**N-acetyltransferase domain-containing protein (NAA20), Gallus gallus**

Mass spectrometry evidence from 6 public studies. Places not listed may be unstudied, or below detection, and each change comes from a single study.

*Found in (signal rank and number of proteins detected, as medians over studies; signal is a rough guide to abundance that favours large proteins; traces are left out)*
midbrain: rank 2200 of 5800 (1 study)
DT40 cells: rank 2400 of 5100 (2 studies, 2200 to 2500)
chondrogenic micromass culture: rank 3100 of 5900 (1 study)
brain: rank 3400 of 6300 (1 study)
liver: rank 3600 of 5300 (1 study)

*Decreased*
chondrogenic micromass cultures from chicken embryonic limb bud chondroprogenitor cells | day 15 vs day 1 of chondrogenic culture | 1.7-fold (n=3)
chondrogenic micromass cultures from chicken embryonic limb bud chondroprogenitor cells | day 6 vs day 1 of chondrogenic culture | 2-fold (n=3)